# Taldo (Probable transaldolase) in Drosophila melanogaster

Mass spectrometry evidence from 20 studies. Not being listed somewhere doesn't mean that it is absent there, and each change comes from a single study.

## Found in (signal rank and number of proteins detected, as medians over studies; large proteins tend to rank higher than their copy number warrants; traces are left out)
  prepupa: rank 190 of 6900 (1 study)
  preblastoderm embryo extract: rank 120 of 2500 (1 study)
  S2R+ cells: rank 340 of 4200 (1 study)
  S2 cells (Drosophila melanogaster with Cricket paralysis virus): rank 250 of 1400 (1 study)
  S2 cells: rank 260 of 1400 (1 study)
  larva: rank 520 of 5100 (2 studies, 330 to 720)
  head: rank 500 of 4600 (4 studies, 330 to 690)
  embryo: rank 320 of 1600 (1 study)
  whole body: rank 530 of 3100 (3 studies, 320 to 1000)
  midgut: rank 410 of 1400 (3 studies, 190 to 650)
  testis: rank 980 of 5700 (1 study)
  flight muscle: rank 780 of 2200 (1 study)
  male accessory gland: rank 690 of 1500 (1 study)
  female reproductive tract: rank 1100 of 1700 (1 study)

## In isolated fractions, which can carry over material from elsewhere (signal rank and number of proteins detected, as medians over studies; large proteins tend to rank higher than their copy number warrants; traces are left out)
  L2-4 cells, cytoplasm: rank 140 of 3300 (1 study)
  L2-4 cells, membranes: rank 220 of 3900 (1 study)
  L2-4 cells, soluble nuclear extract: rank 290 of 3800 (1 study)
  L2-4 cells, chromatin: rank 410 of 3400 (1 study)

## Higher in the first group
  P. entomophila infection (6 h) vs uninfected — dissected guts of adult male Drosophila melanogaster — 1.6× (n=5)
  P. entomophila infection (16 h) vs uninfected — dissected guts of adult female Drosophila melanogaster — 1.5× (n=5)

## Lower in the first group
  POLγ exonuclease-deficient mtDNA mutator vs tamas wild-type control — fat body of third instar Drosophila melanogaster larvae — 2.4× (n=4)
  POLγ exonuclease-deficient mtDNA mutator vs tamas wild-type control — whole third instar Drosophila melanogaster larvae — 2× (n=4)